## Liver metabolites in Berkeley sickle cell versus wild-type mice, negative-ion LC-MS

Berkeley sickle cell mice lack mouse alpha- and beta-globin and instead express human alpha-globin and human sickle beta-globin. They develop chronic hemolytic anemia and organ damage. Their livers were compared with those of wild-type C57BL/6 mice, using cold-solvent extraction and reversed-phase LC-MS in negative ion mode.

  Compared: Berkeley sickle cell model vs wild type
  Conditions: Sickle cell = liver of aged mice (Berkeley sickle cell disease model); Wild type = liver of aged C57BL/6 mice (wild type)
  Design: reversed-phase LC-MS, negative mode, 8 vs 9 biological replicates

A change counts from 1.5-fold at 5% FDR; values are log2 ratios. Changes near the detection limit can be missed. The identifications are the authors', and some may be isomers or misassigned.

Of 89 compounds tested, 7 were higher and 4 lower in “Sickle cell” than in “Wild type”.

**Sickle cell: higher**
  Glycerol 3-phosphate | +1.6, 8/8 agree
  Cysteic acid | +1.4, 8/8 agree
  CMP-N-acetylneuraminic acid | +1.1, 8/8 agree
  Glutathione disulfide | +1.1, 8/8 agree
  5,6-Dihydrothymine | +1.0, 8/8 agree
  Allantoin | +0.8, 8/8 agree
  Phosphoethanolamine | +0.8, 8/8 agree

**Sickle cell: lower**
  3-Sulfocatechol | -2.3, 7/8 agree
  Citric acid | -1.8, 8/8 agree
  2-Hydroxyglutaric acid or Citramalic acid | -1.4, 8/8 agree
  2-Oxoglutaramic acid | -0.8, 7/8 agree

Higher glutathione disulfide points to oxidative stress. Higher allantoin is less telling, because mice convert uric acid to allantoin enzymatically with uricase, so it may reflect more purine breakdown. Glycerol 3-phosphate is three times higher, and citric acid and 2-hydroxyglutarate or citramalate are lower. The Berkeley strain has a mixed genetic background, unlike the C57BL/6 controls, so background may add to some differences.